## naa15a N-alpha-acetyltransferase 15, NatA auxiliary subunit a, Danio rerio [F1QE25]

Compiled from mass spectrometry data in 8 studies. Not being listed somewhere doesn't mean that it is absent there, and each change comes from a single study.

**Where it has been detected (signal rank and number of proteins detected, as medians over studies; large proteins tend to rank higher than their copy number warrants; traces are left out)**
  PAC2 cells	no. 570 of 6400 (1 study)
  larva	no. 640 of 1300 (1 study)
  larval trunk	no. 1500 of 5700 (1 study)
  embryo	no. 1300 of 3800 (1 study)
  sperm	no. 1600 of 4700 (1 study)
  ventricle	no. 1700 of 5000 (1 study)
  endothelial cells	no. 1200 of 2000 (1 study)
  atrium	no. 2000 of 5300 (1 study)
  liver	no. 2000 of 5200 (1 study)